CELE_M01E11.2, Beta-catenin-like protein 1 N-terminal domain-containing protein, Caenorhabditis elegans

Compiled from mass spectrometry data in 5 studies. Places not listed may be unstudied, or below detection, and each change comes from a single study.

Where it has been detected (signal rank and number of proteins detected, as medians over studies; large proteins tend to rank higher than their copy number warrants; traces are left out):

- young adult; rank 1900 of 5200 (2 studies, 1700 to 2200)
- whole organism; rank 3100 of 4500 (1 study)
- whole body; rank 3200 of 4900 (2 studies, 3000 to 3400)